Homo sapiens Coiled-coil domain-containing protein 184 (CCDC184) [Q52MB2]

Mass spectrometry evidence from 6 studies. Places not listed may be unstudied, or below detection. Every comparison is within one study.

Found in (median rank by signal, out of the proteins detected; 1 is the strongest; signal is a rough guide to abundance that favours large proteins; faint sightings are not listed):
- iPSC-derived dopaminergic neurons | #2700 of 8800 (1 study)
- iPSC-derived neurons | #4100 of 6600 (1 study)
- induced neurons | #4500 of 8000 (2 studies, 4000 to 5000)

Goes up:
- human HEK293T cells; MG132 vs DMSO in complete medium: 2.3-fold (n=4)
- human HEK293T cells; MG132 vs DMSO in cysteine-free medium: 1.6-fold (n=4)
- human hiPSC-derived Ngn2-induced neurons vs human hiPSCs; Ngn2-induced neurons (18 days) vs hiPSCs: quantified only in iN neurons (n=2)
- human KOLF2.1J iPSCs differentiated into neurons in culture; day 10 of neuronal differentiation vs undifferentiated iPSCs: 6.7-fold (n=5)
- human KOLF2.1J iPSCs differentiated into neurons in culture; day 14 of neuronal differentiation vs undifferentiated iPSCs: 6-fold (n=5)
- human KOLF2.1J iPSCs differentiated into neurons in culture; day 21 of neuronal differentiation vs undifferentiated iPSCs: 5.8-fold (n=5)
- human KOLF2.1J iPSCs differentiated into neurons in culture; day 28 of neuronal differentiation vs undifferentiated iPSCs: 8.2-fold (n=5)